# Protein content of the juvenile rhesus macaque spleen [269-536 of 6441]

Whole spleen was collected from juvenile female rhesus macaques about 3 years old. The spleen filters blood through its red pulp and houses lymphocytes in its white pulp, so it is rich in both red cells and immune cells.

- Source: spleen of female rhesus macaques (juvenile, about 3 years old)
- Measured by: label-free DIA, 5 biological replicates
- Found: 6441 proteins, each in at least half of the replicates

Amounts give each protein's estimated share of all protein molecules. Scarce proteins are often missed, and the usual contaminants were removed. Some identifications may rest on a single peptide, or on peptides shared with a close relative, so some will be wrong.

A0A1D5R005: 0.032%; Peroxiredoxin-5 (PRDX5): 0.032%; Histone H2A (H2AC20): 0.032%; A0A1D5Q4B0: 0.032%; Tripeptidyl-peptidase 1 (EGK_06529): 0.031%; Fibrinogen beta chain (FGB): 0.031%; Actinin alpha 4 (ACTN4): 0.031%; ADP-ribosylation factor (ARF1): 0.031%; Heterogeneous nuclear ribonucleoprotein D-like (HNRNPDL): 0.031%; Lumican (LUM): 0.031%; Cell division control protein 42 homolog (CDC42): 0.03%; Gelsolin (GSN): 0.03%; Protein disulfide-isomerase (P4HB): 0.03%; small monomeric GTPase (EGK_10043): 0.03%; Transforming growth factor-beta-induced protein ig-h3 (TGFBI): 0.03%; Heat shock 90kDa protein 1, alpha (HSPCA): 0.03%.
F6TSQ5: 0.029%; Heteroous nuclear ribonucleoprotein L (HNRNPL): 0.029%; MICAL like 2 (MICALL2): 0.029%; X-ray repair cross-complementing protein 6 (XRCC6): 0.029%; Glutaredoxin-1 (GLRX): 0.029%; 10-formyltetrahydrofolate dehydrogenase (ALDH1L2): 0.029%; F-actin-capping protein subunit alpha (CAPZA2): 0.029%; Elongation factor 1-alpha (EEF1A2): 0.029%; RNA helicase (EIF4A2): 0.029%; Large ribosomal subunit protein eL14 (RPL14): 0.029%; EH domain containing 2 (EHD2): 0.029%; Small ribosomal subunit protein uS13 (EGK_14778): 0.028%; Non-selective voltage-gated ion channel VDAC2 (VDAC2): 0.028%; I2CUW4: 0.028%; Superoxide dismutase [Mn], mitochondrial (SOD2): 0.028%; A0A1D5R1N5: 0.028%.
A0A1D5Q0I4: 0.028%; small monomeric GTPase (RAB33B): 0.028%; Calponin (CNN2): 0.028%; Large ribosomal subunit protein uL5 (ELOA): 0.028%; Cytochrome b-c1 complex subunit 1, mitochondrial (UQCRC1): 0.028%; Carbonic anhydrase (CA1): 0.027%; Heat shock 70 kDa protein 1A/1B (HSPA1B): 0.027%; A0A1D5R7T7: 0.027%; Integrin alpha-1 (ITGA1): 0.027%; Isocitrate dehydrogenase [NADP] (EGK_17828): 0.027%; 60S acidic ribosomal protein P0 (GCN1): 0.027%; Aspartyl aminopeptidase (EGK_04825): 0.027%; 60S ribosomal protein L7a (RPL7A): 0.027%; Myeloperoxidase (MPO): 0.027%; Interleukin enhancer-binding factor 2 (ILF2): 0.027%; Tubulin beta chain (LOC722929): 0.027%.
Citrate synthase (CS): 0.027%; Small ribosomal subunit protein eS28 (RPS28): 0.027%; A0A1D5QPJ7: 0.027%; FERM domain containing kindlin 3 (FERMT3): 0.027%; EF-hand calcium-binding domain-containing protein 11 (CALM3): 0.027%; Zyxin (ZYX): 0.026%; Fibrinogen alpha chain (FGA): 0.026%; Alpha-1-antitrypsin (SERPINA1): 0.026%; Protein S100 (S100A4): 0.026%; Cytosolic non-specific dipeptidase (CNDP1): 0.026%; Serine and arginine rich splicing factor 7 (SRSF7): 0.026%; Eukaryotic translation initiation factor 5A (EIF5A): 0.026%; A0A1D5QRL3: 0.026%; RNA-directed DNA polymerase (A0A1D5QGM7): 0.026%; Coronin (CORO1B): 0.026%; Carboxypeptidase (CPVL): 0.026%.
MHC class II antigen (Mamu-DRA1): 0.026%; Rab GDP dissociation inhibitor (GDI2): 0.026%; Lysozyme C (LYZF1): 0.026%; Isocitrate dehydrogenase [NADP] (EGK_04742): 0.026%; Ribosomal protein (EGK_14818): 0.025%; G protein subunit alpha 13 (GNA13): 0.025%; F7HUG3: 0.025%; 14-3-3 protein gamma (YWHAG): 0.025%; Aspartate aminotransferase (GOT1): 0.025%; Flavin reductase (NADPH) (BLVRB): 0.025%; Fibronectin (FN1): 0.025%; F7HCD8: 0.025%; Dipeptidyl peptidase 1 (CTSC): 0.025%; Elongation factor Tu (TUFM): 0.025%; Heterogeneous nuclear ribonucleoprotein F (HNRNPF): 0.025%; ATP-dependent RNA helicase A (DHX9): 0.024%.
RNA-binding protein FUS (TRIM72): 0.024%; DNA-dependent protein kinase catalytic subunit (PRKDC): 0.024%; Electron transfer flavoprotein subunit beta (ETFB): 0.024%; Magnesium-dependent phosphatase 1 (TINF2): 0.024%; Filamin B (FLNB): 0.024%; A0A1D5Q4F5: 0.024%; Caveolin-1 (CAV1): 0.024%; aldehyde dehydrogenase (NAD(+)) (ALDH1A1): 0.024%; Proteasome subunit alpha type (PSMA1): 0.024%; Germinal-center associated nuclear protein (EGK_13153): 0.024%; F7FKY6: 0.024%; A0A1D5REH6: 0.024%; Large ribosomal subunit protein P1 (RPLP1): 0.024%; F6VS17: 0.024%; Complement C3 (C3): 0.024%; Far upstream element-binding protein 1 (FUBP1): 0.024%.
Tropomyosin alpha-3 chain (EGK_03952): 0.024%; Stress-70 protein, mitochondrial (HSPA9): 0.023%; F7H1H7: 0.023%; F6S3E9: 0.023%; 60S ribosomal protein L13 (RPL13): 0.023%; F6QN95: 0.023%; Histidine-rich glycoprotein (HRG): 0.023%; ATP synthase subunit a (ATP6): 0.023%, seen in 4 of 5; Ia antigen-associated invariant chain (CD74): 0.023%; Peptidyl-prolyl cis-trans isomerase (EGK_16080): 0.023%; Plectin (PLEC): 0.023%; Heterogeneous nuclear ribonucleoprotein U-like protein 2 (HNRNPUL2): 0.023%; Rho GDP-dissociation inhibitor 1 (ARHGDIA): 0.023%; Plastin 1 (PLS1): 0.023%; Actin-related protein 2 (ACTR2): 0.023%; Phospholipase B-like (PLBD1): 0.023%.
Glucose-6-phosphate 1-dehydrogenase (G6PD): 0.023%; Palladin (PALLD): 0.022%; 60S ribosomal protein L3 (RPL3): 0.022%; Proteasome activator complex subunit 2 (PSME2): 0.022%; 40S ribosomal protein S12 (LOC706087): 0.022%; Glucose-6-phosphate isomerase (GPI): 0.022%; Heterochromatin protein 1-binding protein 3 (HP1BP3): 0.022%; Actin-depolymerizing factor (EGK_02692): 0.022%; Neutrophil defensin 2 (P82317): 0.022%, seen in 4 of 5; C-X-C motif chemokine (PPBP): 0.022%; Mammalian defensins domain-containing protein (EGK_18661): 0.022%, seen in 4 of 5; A0A1D5RK31: 0.022%; Protein phosphatase 2 scaffold subunit Aalpha (PPP2R1A): 0.022%; Arachidonate 15-lipoxygenase (EGK_08045): 0.022%; Stress-induced-phosphoprotein 1 (STIP1): 0.022%; Proteasome subunit alpha type (PSMA4): 0.022%.
MHC class II antigen (Mamu-DRB): 0.022%; 40S ribosomal protein S25 (F7FNK7): 0.022%; Protein SET (EGK_07308): 0.022%; F6W4A3: 0.022%; A0A1D5RJN2: 0.021%; EF-hand domain-containing protein (EGK_07271): 0.021%; Small ribosomal subunit protein eS19 (RPS19): 0.021%; A0A1D5QC08: 0.021%; Serine/threonine-protein phosphatase (PPP2CB): 0.021%; A0A1D5QS47: 0.021%; Stomatin (EGK_07364): 0.021%; Large ribosomal subunit protein uL30 (RPL7): 0.021%; Receptor-type tyrosine-protein phosphatase C (PTPRC): 0.021%; Annexin (ANXA11): 0.021%; Small ribosomal subunit protein uS9 (RPS16): 0.021%; F7GF13: 0.02%.
Carbonic anhydrase (EGK_19091): 0.02%; A0A1D5REY6: 0.02%; Large ribosomal subunit protein uL4 (RPL4): 0.02%; Tubulin alpha chain (TUBA4A): 0.02%; A0A1D5Q4K9: 0.02%; Large ribosomal subunit protein uL14 (RPL23): 0.02%; Biliverdin reductase A (BLVRA): 0.02%; A0A1D5QWZ3: 0.02%; F7FYX9: 0.02%; GTPase, IMAP family member 4 (GIMAP4): 0.02%; Acidic leucine-rich nuclear phosphoprotein 32 family member (ANP32B): 0.02%; Tropomyosin alpha-1 chain isoform 4 (TPM1): 0.02%; F6X8A9: 0.02%; Dolichyl-diphosphooligosaccharide--protein glycosyltransferase subunit 1 (RPN1): 0.02%; A0A1D5QMG1: 0.019%; A0A1D5QJU7: 0.019%.
Heterogeneous nuclear ribonucleoprotein G isoform 1 (RBMX): 0.019%; Protein disulfide-isomerase (EGK_14307): 0.019%; Trifunctional enzyme subunit alpha, mitochondrial (HADHA): 0.019%; Fibrinogen gamma chain (EGK_16177): 0.019%; Protein tyrosine phosphatase receptor type C associated protein (PTPRCAP): 0.019%; Uncharacterized protein (LOC696134): 0.019%; A0A1D5QNS3: 0.019%; Solute carrier family 25 member 3 (SLC25A3): 0.019%; Elongation factor 1-delta (PYCR3): 0.019%; Ras-related protein Rab-7a (RAB7A): 0.019%; H9EXZ7: 0.019%; Basement membrane-specific heparan sulfate proteoglycan core protein (EGK_00344): 0.019%; Glutamate dehydrogenase 1, mitochondrial (GLUD1): 0.019%; Tyrosine-protein phosphatase non-receptor type (PTPN6): 0.019%; Nucleophosmin (NPM1): 0.019%; Large ribosomal subunit protein uL23 (F6TYF1): 0.019%.
Peptidase S1 domain-containing protein (EGK_18077): 0.019%; Protein S100 (S100A11): 0.019%; Rho guanine nucleotide exchange factor 11 (ARHGEF11): 0.019%; Far upstream element-binding protein 2 (KHSRP): 0.019%; ST13 Hsp70 interacting protein (ST13): 0.019%; Septin (SEPT7): 0.019%; A0A1D5Q361: 0.019%; MHC class I antigen (Mamu-A): 0.019%; A0A1D5Q0T7: 0.018%; Fibrillarin (FBL): 0.018%; A0A1D5QBE0: 0.018%; F7EU16: 0.018%; A0A1D5QMI0: 0.018%; Putative protein-lysine deacylase ABHD14B (ABHD14B): 0.018%; Septin (SEPTIN6): 0.018%; F6ZCC4: 0.018%.
Proteasome subunit beta (PSMB9): 0.018%; A0A1D5QF56: 0.018%; A0A1D5QP73: 0.018%; Aconitate hydratase, mitochondrial (ACO2): 0.018%; Macrophage-capping protein (CAPG): 0.018%; WAS/WASL interacting protein family member 1 (WIPF1): 0.018%; A0A1D5Q5N4: 0.018%; Large ribosomal subunit protein uL18 (RPL5): 0.018%; Programmed cell death 6-interacting protein (PDCD6IP): 0.018%; T-complex protein 1 subunit delta (CCT4): 0.018%; RALY heteroous nuclear ribonucleoprotein (RALY): 0.018%; Platelet glycoprotein 4 (CD36): 0.018%; Hydroxyacyl-coenzyme A dehydrogenase, mitochondrial (HADH): 0.018%; Cytochrome c oxidase subunit 5A, mitochondrial (COX5A): 0.017%; Non-selective voltage-gated ion channel VDAC3 (VDAC3): 0.017%; Adenosylhomocysteinase (EGK_01062): 0.017%.
4-trimethylaminobutyraldehyde dehydrogenase (ALDH9A1): 0.017%; Cathepsin Z (CTSZ): 0.017%; 40S ribosomal protein S8 (RPS8): 0.017%; Intercellular adhesion molecule 1 (ICAM1): 0.017%; H1.10 linker histone (H1-10): 0.017%; I2CTI4: 0.017%; Tyrosine-protein kinase (CSK): 0.017%; RNA-binding protein EWS (EWSR1): 0.017%; RRM domain-containing protein (EGK_19083): 0.017%; ATP synthase subunit gamma (ATP5F1C): 0.017%; Drebrin-like protein (DBNL): 0.017%; Ciliary rootlet coiled-coil, rootletin (CROCC): 0.017%; ATP synthase subunit b (ATP5F1): 0.017%; A0A1D5RDJ3: 0.017%; Aspartate--tRNA ligase, cytoplasmic (DARS1): 0.017%; 6-phosphogluconate dehydrogenase, decarboxylating (PGD): 0.017%.
Dihydrolipoyl dehydrogenase (DLD): 0.017%; Ig-like domain-containing protein (H9H2V9): 0.017%; Mimecan (OGN): 0.017%; T-complex protein 1 subunit eta (CCT7): 0.017%; Ubiquitin conjugating enzyme E2 I (UBE2I): 0.017%; Poly [ADP-ribose] polymerase (PARP1): 0.016%; G protein subunit beta 1 (GNB1): 0.016%; F6ZLR4: 0.016%; ELAV-like protein (ELAVL1): 0.016%; Growth factor receptor-bound protein 2 (GRB2): 0.016%; hexokinase (EGK_19775): 0.016%; F7G580: 0.016%; Electron transfer flavoprotein subunit alpha (ETFA): 0.016%; Clathrin light chain (CLTA): 0.016%; UV excision repair protein RAD23 (RAD23B): 0.016%; A0A1D5RAE4: 0.016%.
T-complex protein 1 subunit beta (CCT2): 0.016%; Arginine and glutamate rich 1 (ARGLU1): 0.016%; ATP synthase F(1) complex subunit delta, mitochondrial (STK11): 0.016%; Desmocollin 2 (DSC2): 0.016%; Xaa-Pro dipeptidase (PEPD): 0.016%; Staphylococcal nuclease domain-containing protein (SND1): 0.016%; Ig-like domain-containing protein (F7D7L3): 0.016%; F7GNS6: 0.016%; S-(hydroxymethyl)glutathione dehydrogenase (ADH5): 0.016%; A0A1D5R4U5: 0.016%; Myosin light chain 9 (MYL9): 0.016%; Small ribosomal subunit protein uS17 (RPS11): 0.016%; Sorting nexin-3 (SNX3): 0.015%; Large ribosomal subunit protein eL30 (RPL30): 0.015%; Phosphopentomutase (EGK_15643): 0.015%; Interleukin enhancer binding factor 3 (ILF3): 0.015%.
NADPH oxidase 2 (CYBB): 0.015%; Uncharacterized protein (F6WA43): 0.015%; A0A1D5Q4D3: 0.015%; Delta(14)-sterol reductase LBR (LBR): 0.015%; Brain abundant membrane attached signal protein 1 (BASP1): 0.015%; Heteroous nuclear ribonucleoprotein L like (HNRNPLL): 0.015%; Succinate--CoA ligase [ADP/GDP-forming] subunit alpha, mitochondrial (SUCLG1): 0.015%; A0A1D5QBY1: 0.015%; Platelet-activating factor acetylhydrolase IB subunit alpha1 (PAFAH1B3): 0.015%; MHC class I antigen (Mamu-E): 0.015%; T-complex protein 1 subunit alpha (TCP1): 0.015%; Creatine kinase B-type (CKB): 0.015%.